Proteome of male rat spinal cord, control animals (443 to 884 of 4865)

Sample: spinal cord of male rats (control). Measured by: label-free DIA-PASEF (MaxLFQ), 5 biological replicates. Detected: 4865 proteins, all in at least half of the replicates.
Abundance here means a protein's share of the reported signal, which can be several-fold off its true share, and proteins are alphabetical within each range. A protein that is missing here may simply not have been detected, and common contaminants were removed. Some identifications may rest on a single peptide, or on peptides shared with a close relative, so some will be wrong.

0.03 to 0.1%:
- Aars1 Alanine--tRNA ligase, cytoplasmic
- Acp1 Low molecular weight phosphotyrosine protein phosphatase
- Acsbg1 Long-chain-fatty-acid--CoA ligase ACSBG1
- Acsf2 Medium-chain acyl-CoA ligase ACSF2, mitochondrial
- Acsl4 Long-chain-fatty-acid--CoA ligase 4
- Acsl6 Long-chain-fatty-acid--CoA ligase 6
- Actn4 Alpha-actinin-4
- Actr3 Actin-related protein 3
- Add2 Beta-adducin
- Add3 Gamma-adducin
- Adgrl3 Adhesion G protein-coupled receptor L3
- Adh5 Alcohol dehydrogenase class-3
- Akr1a1 Aldo-keto reductase family 1 member A1
- Akr1b1 Aldo-keto reductase family 1 member B1
- Alcam CD166 antigen
- Aldh6a1 Methylmalonate-semialdehyde/malonate-semialdehyde dehydrogenase [acylating], mitochondrial
- Amph Amphiphysin
- Apod Apolipoprotein D
- Arf4 ADP-ribosylation factor 4
- Arf5 ADP-ribosylation factor 5
- Arpc1a Actin-related protein 2/3 complex subunit 1A
- Arpc2 Actin-related protein 2/3 complex subunit 2
- Aspa Aspartoacylase
- Asrgl1 Isoaspartyl peptidase/L-asparaginase
- Atic Bifunctional purine biosynthesis protein ATIC
- Atp1b3 Sodium/potassium-transporting ATPase subunit beta-3
- Atp2a1/Atp2a2 Sarcoplasmic/endoplasmic reticulum calcium ATPase 1
- Atp2b3 Plasma membrane calcium-transporting ATPase 3
- Atp5if1 ATPase inhibitor, mitochondrial
- Atp5me ATP synthase F(0) complex subunit e, mitochondrial
- Atp5mk ATP synthase F(0) complex subunit k, mitochondrial
- Atp5mpl ATP synthase subunit ATP5MPL, mitochondrial
- Bin1 Myc box-dependent-interacting protein 1
- Ca2 Carbonic anhydrase 2
- Cadps Calcium-dependent secretion activator 1
- Camkv CaM kinase-like vesicle-associated protein
- Cand1 Cullin-associated NEDD8-dissociated protein 1
- Cap1/Cap2 Adenylyl cyclase-associated protein 1
- Capg Macrophage-capping protein
- Capn2 Calpain-2 catalytic subunit
- Capns1 Calpain small subunit 1
- Capza1/Capza2 F-actin-capping protein subunit alpha-1
- Capza2 F-actin-capping protein subunit alpha-2
- Cbr1 Carbonyl reductase [NADPH] 1
- Cct2 T-complex protein 1 subunit beta
- Cct5 T-complex protein 1 subunit epsilon
- Cd200 OX-2 membrane glycoprotein
- Cds2 Phosphatidate cytidylyltransferase 2
- Clic4 Chloride intracellular channel protein 4
- Cltb Clathrin light chain B
- Cmpk1 UMP-CMP kinase
- Cndp2 Cytosolic non-specific dipeptidase
- Cnrip1 CB1 cannabinoid receptor-interacting protein 1
- Cntnap1 Contactin-associated protein 1
- Cops2 COP9 signalosome complex subunit 2
- Coro1a Coronin-1A
- Coro1b Coronin-1B
- Cotl1 Coactosin-like protein
- Cox5a Cytochrome c oxidase subunit 5A, mitochondrial
- Cox6c1/Cox6c2 Cytochrome c oxidase subunit 6C-1
- Cox7b Cytochrome c oxidase subunit 7B, mitochondrial
- Crip2 Cysteine-rich protein 2
- Cst3 Cystatin-C
- Ctsb Cathepsin B
- Cyb5r3 NADH-cytochrome b5 reductase 3
- Dbn1 Drebrin
- Dctn1 Dynactin subunit 1
- Ddah1 N(G),N(G)-dimethylarginine dimethylaminohydrolase 1
- Ddah2 Putative hydrolase DDAH2
- Dnm2/Dnm3 Dynamin-2
- Dpp10/Dpp6 Inactive dipeptidyl peptidase 10
- Dpysl4 Dihydropyrimidinase-related protein 4
- Dync1li2 Cytoplasmic dynein 1 light intermediate chain 2
- Eef1b2 Elongation factor 1-beta
- Eef1d Elongation factor 1-delta
- Ehd1/Ehd3 EH domain-containing protein 1
- Eif2s1 Eukaryotic translation initiation factor 2 subunit 1
- Eif4h Eukaryotic translation initiation factor 4H
- Eif5a Eukaryotic translation initiation factor 5A-1
- Enpp6 Glycerophosphocholine cholinephosphodiesterase ENPP6
- Epb41l1 Band 4.1-like protein 1
- Ermn Ermin
- Erp29 Endoplasmic reticulum resident protein 29
- Etfb Electron transfer flavoprotein subunit beta
- Ezr/Msn Ezrin
- Fahd2a Oxaloacetate tautomerase Fahd2a, mitochondrial
- Fbl rRNA 2'-O-methyltransferase fibrillarin
- Flot2 Flotillin-2
- Fyn/Lck/Src/… Tyrosine-protein kinase Fyn
- Gabarapl2 Gamma-aminobutyric acid receptor-associated protein-like 2
- Gad2 Glutamate decarboxylase 2
- Gars1 Glycine--tRNA ligase
- Gls Glutaminase kidney isoform, mitochondrial
- GLTP Glycolipid transfer protein
- Gmfb Glia maturation factor beta
- Gnai3 Guanine nucleotide-binding protein G(i) subunit alpha-3
- Gnas
- Gnb5 Guanine nucleotide-binding protein subunit beta-5
- Gpm6a Neuronal membrane glycoprotein M6-a
- Gsta1/Gsta2/Gsta3/… Glutathione S-transferase alpha-1
- Gstm1/Gstm4/Gstm7 Glutathione S-transferase Mu 1
- Gstm5 Glutathione S-transferase Mu 5
- Hibadh 3-hydroxyisobutyrate dehydrogenase, mitochondrial
- Hibch 3-hydroxyisobutyryl-CoA hydrolase, mitochondrial
- Hmgb1 High mobility group protein B1
- Hnrnpc Heterogeneous nuclear ribonucleoprotein C
- Hnrnpl Heterogeneous nuclear ribonucleoprotein L
- Hp1bp3 Heterochromatin protein 1-binding protein 3
- Hpcal1 Hippocalcin-like protein 1
- Hprt1 Hypoxanthine-guanine phosphoribosyltransferase
- Hras/Kras/Nras GTPase HRas
- Hsd17b10 3-hydroxyacyl-CoA dehydrogenase type-2
- Hsd17b4 Peroxisomal multifunctional enzyme type 2
- Hsph1 Heat shock protein 105 kDa
- Idh1 Isocitrate dehydrogenase [NADP] cytoplasmic
- Idh2 Isocitrate dehydrogenase [NADP], mitochondrial
- Idh3g Isocitrate dehydrogenase [NAD] subunit gamma 1, mitochondrial
- Impa1 Inositol monophosphatase 1
- Impact Protein IMPACT
- Itih3 Inter-alpha-trypsin inhibitor heavy chain H3
- Ivd Isovaleryl-CoA dehydrogenase, mitochondrial
- Kif5a/Kif5b/Kif5c Kinesin heavy chain isoform 5A
- Kras/Nras GTPase KRas
- Lancl1 Glutathione S-transferase LANCL1
- Lap3 Cytosol aminopeptidase
- Lasp1 LIM and SH3 domain protein 1
- Letm1 Mitochondrial proton/calcium exchanger protein
- Lgals1 Galectin-1
- Lmna Prelamin-A/C
- Lmnb1 Lamin-B1
- Lxn Latexin
- Macroh2a1 Core histone macro-H2A.1
- Maoa Amine oxidase [flavin-containing] A
- Map2k1/Map2k2 Dual specificity mitogen-activated protein kinase kinase 1
- Mapk1/Mapk3 Mitogen-activated protein kinase 1
- Mapre2 Microtubule-associated protein RP/EB family member 2
- Marcksl1 MARCKS-related protein
- Matr3 Matrin-3
- Mif Macrophage migration inhibitory factor
- Msn Moesin
- Myh10/Myh9 Myosin-10
- Myl12b/Myl9/Rlc-a Myosin regulatory light chain 12B
- Myl6 Myosin light polypeptide 6
- Napa Alpha-soluble NSF attachment protein
- Ncdn Neurochondrin
- Ndrg1 Protein NDRG1
- Ndrg4 Protein NDRG4
- Ndufs6 NADH dehydrogenase [ubiquinone] iron-sulfur protein 6, mitochondrial
- Necap1 Adaptin ear-binding coat-associated protein 1
- Negr1 Neuronal growth regulator 1
- Nono Non-POU domain-containing octamer-binding protein
- Npm1 Nucleophosmin
- Ola1 Obg-like ATPase 1
- P4hb Protein disulfide-isomerase
- Padi2 Protein-arginine deiminase type-2
- Pafah1b2 Platelet-activating factor acetylhydrolase IB subunit alpha2
- Pak1/Pak2/Pak3 Serine/threonine-protein kinase PAK 1
- Pdia6 Protein disulfide-isomerase A6
- Pdxp Chronophin
- Pgd 6-phosphogluconate dehydrogenase, decarboxylating
- Pgm1 Phosphoglucomutase-1
- Phyhip/Phyhipl Phytanoyl-CoA hydroxylase-interacting protein
- Phyhipl Phytanoyl-CoA hydroxylase-interacting protein-like
- Picalm/Snap91 Phosphatidylinositol-binding clathrin assembly protein
- Pitpna/Pitpnb Phosphatidylinositol transfer protein alpha isoform
- Plec Plectin
- Pls3 Plastin-3
- Pnp Purine nucleoside phosphorylase
- Ppib Peptidyl-prolyl cis-trans isomerase B
- Ppp1ca/Ppp1cb/Ppp1cc Serine/threonine-protein phosphatase PP1-alpha catalytic subunit
- Ppp1cb Serine/threonine-protein phosphatase PP1-beta catalytic subunit
- Prkaca/Prkacb cAMP-dependent protein kinase catalytic subunit alpha
- Prkca/Prkcb Protein kinase C alpha type
- Prrt2 Proline-rich transmembrane protein 2
- Psma3 Proteasome subunit alpha type-3
- Psma4 Proteasome subunit alpha type-4
- Psma5 Proteasome subunit alpha type-5
- Psma6 Proteasome subunit alpha type-6
- Psma7 Proteasome subunit alpha type-7
- Psmb1 Proteasome subunit beta type-1
- Psmb2 Proteasome subunit beta type-2
- Psmb5 Proteasome subunit beta type-5
- Psmc1 26S proteasome regulatory subunit 4
- Ptma Prothymosin alpha
- Ptprn2 Receptor-type tyrosine-protein phosphatase N2
- Purb Transcriptional regulator protein Pur-beta
- Pvalb Parvalbumin alpha
- Rab11b Ras-related protein Rab-11B
- Rab18 Ras-related protein Rab-18
- Rab1b Ras-related protein Rab-1B
- Rab21 Ras-related protein Rab-21
- Rab3d GTP-binding protein Rab-3D
- Rab4a Ras-related protein Rab-4A
- Rack1 Small ribosomal subunit protein RACK1
- Rbmx/Rbmxl1/Rbmxrtl RNA-binding motif protein, X chromosome
- Rhob Rho-related GTP-binding protein RhoB
- Rims1 Regulating synaptic membrane exocytosis protein 1
- Rpl10a Large ribosomal subunit protein uL1
- Rpl11 Large ribosomal subunit protein uL5
- Rpl15 Large ribosomal subunit protein eL15
- Rpl17 Large ribosomal subunit protein uL22
- Rpl18a Large ribosomal subunit protein eL20
- Rpl19 Large ribosomal subunit protein eL19
- Rpl22 Large ribosomal subunit protein eL22
- Rpl23 Large ribosomal subunit protein uL14
- Rpl27a Large ribosomal subunit protein uL15
- Rpl28 Large ribosomal subunit protein eL28
- Rpl3 Large ribosomal subunit protein uL3
- Rpl30 Large ribosomal subunit protein eL30
- Rpl35a Large ribosomal subunit protein eL33
- Rpl36 Large ribosomal subunit protein eL36
- Rpl4 Large ribosomal subunit protein uL4
- Rpl6 Large ribosomal subunit protein eL6
- Rpl7a Large ribosomal subunit protein eL8
- Rpl8 Large ribosomal subunit protein uL2
- Rpl9 Large ribosomal subunit protein uL6
- Rplp0 Large ribosomal subunit protein uL10
- Rplp2 Large ribosomal subunit protein P2
- Rps11 Small ribosomal subunit protein uS17
- Rps13 Small ribosomal subunit protein uS15
- Rps15a Small ribosomal subunit protein uS8
- Rps16 Small ribosomal subunit protein uS9
- Rps23 Small ribosomal subunit protein uS12
- Rps4x Small ribosomal subunit protein eS4
- Rps6 Small ribosomal subunit protein eS6
- Rps9 Small ribosomal subunit protein uS4
- Rpsa Small ribosomal subunit protein uS2
- Rras Ras-related protein R-Ras
- Rufy3 Protein RUFY3
- Scamp1 Secretory carrier-associated membrane protein 1
- Sccpdh Saccharopine dehydrogenase-like oxidoreductase
- Scrn1 Secernin-1
- Septin5 Septin-5
- Serpinb1a Leukocyte elastase inhibitor A
- Sfxn1 Sideroflexin-1
- Sh3bgrl3 SH3 domain-binding glutamic acid-rich-like protein 3
- Sh3gl2 Endophilin-A1
- Sh3glb2 Endophilin-B2
- Sirpa Tyrosine-protein phosphatase non-receptor type substrate 1
- Sirt5 NAD-dependent protein deacylase sirtuin-5, mitochondrial
- Slc12a4/Slc12a5 Solute carrier family 12 member 4
- Slc25a22 Mitochondrial glutamate carrier 1
- Slc6a9 Sodium- and chloride-dependent glycine transporter 1
- Slc7a5 Large neutral amino acids transporter small subunit 1
- Srsf5/Srsf6 Serine/arginine-rich splicing factor 5
- St13 Hsc70-interacting protein
- Stx1a Syntaxin-1A
- Sumo2/Sumo3 Small ubiquitin-related modifier 2
- Sv2c Synaptic vesicle glycoprotein 2C
- Tagln2/Tagln3 Transgelin-2
- Tagln3 Transgelin-3
- Taldo1 Transaldolase
- Tcp1 T-complex protein 1 subunit alpha
- Tmem30a Cell cycle control protein 50A
- Tmod2 Tropomodulin-2
- Tmsb4x Thymosin beta-4
- Tomm70 Mitochondrial import receptor subunit TOM70
- Tpm3 Tropomyosin alpha-3 chain
- Tpt1 Translationally-controlled tumor protein
- Tspan2 Tetraspanin-2
- Ugt8 2-hydroxyacylsphingosine 1-beta-galactosyltransferase
- Uqcrq Cytochrome b-c1 complex subunit 8
- Vim Vimentin
- Wars1 Tryptophan--tRNA ligase, cytoplasmic

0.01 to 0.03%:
- Aak1 AP2-associated protein kinase 1
- Acaa2 3-ketoacyl-CoA thiolase, mitochondrial
- Acad9 Complex I assembly factor ACAD9, mitochondrial
- Aco1 Cytoplasmic aconitate hydratase
- Actn1/Actn4 Alpha-actinin-1
- Adk Adenosine kinase
- Agpat4 1-acyl-sn-glycerol-3-phosphate acyltransferase delta
- Aifm1 Apoptosis-inducing factor 1, mitochondrial
- Ak3 GTP:AMP phosphotransferase AK3, mitochondrial
- Akr7a2 Aflatoxin B1 aldehyde reductase member 2
- Aldh3a2 Aldehyde dehydrogenase family 3 member A2
- Ank3 Ankyrin-3
- Ap1m1/Ap1m2 AP-1 complex subunit mu-1
- Apoe Apolipoprotein E
- Arl6ip5 PRA1 family protein 3
- Atl1 Atlastin-1
- Atp2b4 Plasma membrane calcium-transporting ATPase 4
- Atp6v1f V-type proton ATPase subunit F
- Avil Advillin
- Bpnt1 3'(2'),5'-bisphosphate nucleotidase 1
- Cadm2 Cell adhesion molecule 2
- Cat Catalase
- Ccdc22 Coiled-coil domain-containing protein 22
- Cdc37 Hsp90 co-chaperone Cdc37
- Cdipt CDP-diacylglycerol--inositol 3-phosphatidyltransferase
- Cox7a2 Cytochrome c oxidase subunit 7A2, mitochondrial
- Cpe Carboxypeptidase E
- Cpt1a Carnitine O-palmitoyltransferase 1, liver isoform
- Crat Carnitine O-acetyltransferase
- Cstb Cystatin-B
- Ctnnb1 Catenin beta-1
- Cyb5a Cytochrome b5
- Dab2ip Disabled homolog 2-interacting protein
- Dbnl Drebrin-like protein
- Ddx1 ATP-dependent RNA helicase DDX1
- Dnm3 Dynamin-3
- Dpp3 Dipeptidyl peptidase 3
- Dpp6 A-type potassium channel modulatory protein DPP6
- Dync1i2 Cytoplasmic dynein 1 intermediate chain 2
- Dync1li1 Cytoplasmic dynein 1 light intermediate chain 1
- Ech1 Delta(3,5)-Delta(2,4)-dienoyl-CoA isomerase, mitochondrial
- Echs1 Enoyl-CoA hydratase, mitochondrial
- Epdr1 Mammalian ependymin-related protein 1
- Etfdh Electron transfer flavoprotein-ubiquinone oxidoreductase, mitochondrial
- Fah Fumarylacetoacetase
- Fam162a Protein FAM162A
- Fdps Farnesyl pyrophosphate synthase
- Fetub Fetuin-B
- Flot1 Flotillin-1
- Folh1 Glutamate carboxypeptidase 2
- G6pdx Glucose-6-phosphate 1-dehydrogenase
- Gad1 Glutamate decarboxylase 1
- Glod4 Glyoxalase domain-containing protein 4
- Gmpr GMP reductase 1
- Gnaz Guanine nucleotide-binding protein G(z) subunit alpha
- Gphn Gephyrin
- Gpr37 Prosaposin receptor GPR37
- Gpx1 Glutathione peroxidase 1
- Grb2 Growth factor receptor-bound protein 2
- Gria2 Glutamate receptor 2
- Grm3 Metabotropic glutamate receptor 3
- Hadh Hydroxyacyl-coenzyme A dehydrogenase, mitochondrial
- Hapln1 Hyaluronan and proteoglycan link protein 1
- Hnrnpdl Heterogeneous nuclear ribonucleoprotein D-like
- Hnrnpf/Hnrnph2 Heterogeneous nuclear ribonucleoprotein F
- Hnrnpm Heterogeneous nuclear ribonucleoprotein M
- Hsd17b12 Very-long-chain 3-oxoacyl-CoA reductase
- Hspb1 Heat shock protein beta-1
- Hyou1 Hypoxia up-regulated protein 1
- Jam3 Junctional adhesion molecule C
- Kcnj10 ATP-sensitive inward rectifier potassium channel 10
- Khdrbs1/Khdrbs2/Khdrbs3 KH domain-containing, RNA-binding, signal transduction-associated protein 1
- Kif5b Kinesin-1 heavy chain
- L1cam Neural cell adhesion molecule L1
- Lamp1 Lysosome-associated membrane glycoprotein 1
- Lgi1 Leucine-rich glioma-inactivated protein 1
- Lin7a/Lin7b/Lin7c Protein lin-7 homolog A
- Lrp1 Prolow-density lipoprotein receptor-related protein 1
- Mapre1 Microtubule-associated protein RP/EB family member 1
- Mccc2 Methylcrotonoyl-CoA carboxylase beta chain, mitochondrial
- Me1 NADP-dependent malic enzyme
- Mitd1 MIT domain-containing protein 1
- Mobp Myelin-associated oligodendrocyte basic protein
- Mpc1 Mitochondrial pyruvate carrier 1
- Mthfd1 C-1-tetrahydrofolate synthase, cytoplasmic
- Myh11/Myh9 Myosin-11
- Myh9 Myosin-9
- Myo1d Unconventional myosin-Id
- Myo5a Unconventional myosin-Va
- Nap1l1/Nap1l4 Nucleosome assembly protein 1-like 1
- Nap1l4 Nucleosome assembly protein 1-like 4
- Naprt Nicotinate phosphoribosyltransferase
- Ncl Nucleolin
- Ndufa11 NADH dehydrogenase [ubiquinone] 1 alpha subcomplex subunit 11
- Nherf1 Na(+)/H(+) exchange regulatory cofactor NHE-RF1
- Nqo2 Ribosyldihydronicotinamide dehydrogenase [quinone]
- Nsfl1c NSFL1 cofactor p47
- Nudc Nuclear migration protein nudC
- Nudt3 Diphosphoinositol polyphosphate phosphohydrolase 1
- Opa1 Dynamin-like GTPase OPA1, mitochondrial
- Opcml Opioid-binding protein/cell adhesion molecule
- Oxr1 Oxidation resistance protein 1
- Pa2g4 Proliferation-associated protein 2G4
- Pacs1 Phosphofurin acidic cluster sorting protein 1
- Palm Paralemmin-1
- Pgrmc1 Membrane-associated progesterone receptor component 1
- Pip4k2a Phosphatidylinositol 5-phosphate 4-kinase type-2 alpha
- Pllp Plasmolipin
- Plpp3 Phospholipid phosphatase 3
- Ppfia3/Ppfia4 Liprin-alpha-3
- Ppid Peptidyl-prolyl cis-trans isomerase D
- Ppp2r2a/Ppp2r2c Serine/threonine-protein phosphatase 2A 55 kDa regulatory subunit B alpha isoform
- Ppp5c Serine/threonine-protein phosphatase 5
- Ppt1 Palmitoyl-protein thioesterase 1
- Prkar1a cAMP-dependent protein kinase type I-alpha regulatory subunit
- Prkar2a cAMP-dependent protein kinase type II-alpha regulatory subunit
- Prkar2b cAMP-dependent protein kinase type II-beta regulatory subunit
- Prkcb Protein kinase C beta type
- Psmc5 26S proteasome regulatory subunit 8
- Psmd2 26S proteasome non-ATPase regulatory subunit 2
- Ptms Parathymosin
- Rab35 Ras-related protein Rab-35
- Rap2b Ras-related protein Rap-2b
- Rgs7bp Regulator of G-protein signaling 7-binding protein
- Rnh1 Ribonuclease inhibitor
- Rnpep Aminopeptidase B
- Rogdi Protein rogdi homolog
- Rph3a Rabphilin-3A
- Rpl12 Large ribosomal subunit protein uL11
- Rpl14 Large ribosomal subunit protein eL14
- Rpl18 Large ribosomal subunit protein eL18
- Rpl21 Large ribosomal subunit protein eL21
- Rpl24 Large ribosomal subunit protein eL24
- Rpl34 Large ribosomal subunit protein eL34
- Rpn1 Dolichyl-diphosphooligosaccharide--protein glycosyltransferase subunit 1
- Rps21 Small ribosomal subunit protein eS21
- Rps24 Small ribosomal subunit protein eS24
- Rps27 Small ribosomal subunit protein eS27
- Rps28 Small ribosomal subunit protein eS28
- Rps7 Small ribosomal subunit protein eS7
- Rtcb RNA-splicing ligase RtcB homolog
- Samm50 Sorting and assembly machinery component 50 homolog
- Scg2 Secretogranin-2
- Scp2 Sterol carrier protein 2
- Sdhd Succinate dehydrogenase [ubiquinone] cytochrome b small subunit, mitochondrial
- Sec22b Vesicle-trafficking protein SEC22b
- Septin3 Neuronal-specific septin-3
- Septin9 Septin-9
- Serbp1 SERPINE1 mRNA-binding protein 1
- Skp1 S-phase kinase-associated protein 1
- Slc17a6 Vesicular glutamate transporter 2
- Slc25a25 Mitochondrial adenyl nucleotide antiporter SLC25A25
- Slc2a1 Solute carrier family 2, facilitated glucose transporter member 1
- Slc2a3 Solute carrier family 2, facilitated glucose transporter member 3
- Slc44a1 Choline transporter-like protein 1
- Snx3 Sorting nexin-3
- Srcin1 SRC kinase signaling inhibitor 1
- Srsf2 Serine/arginine-rich splicing factor 2
- Stoml2 Stomatin-like protein 2, mitochondrial
- Sub1 Activated RNA polymerase II transcriptional coactivator p15
- Sugt1 Protein SGT1 homolog
- Sv2b/Sv2c Synaptic vesicle glycoprotein 2B
- Tf Serotransferrin
- Tmed9 Transmembrane emp24 domain-containing protein 9
- Tmem35a Novel acetylcholine receptor chaperone
- Tollip Toll-interacting protein
- Tomm22 Mitochondrial import receptor subunit TOM22 homolog
- Tor1aip1 Torsin-1A-interacting protein 1
- Trim28 Transcription intermediary factor 1-beta
- Ttyh1 Protein tweety homolog 1
- Uso1 General vesicular transport factor p115
- Vapb Vesicle-associated membrane protein-associated protein B
- Vars1 Valine--tRNA ligase
- Vcan Versican core protein
- Vps29 Vacuolar protein sorting-associated protein 29
- Wdr7 WD repeat-containing protein 7
- Yars1 Tyrosine--tRNA ligase, cytoplasmic
- Yme1l1 ATP-dependent zinc metalloprotease YME1L1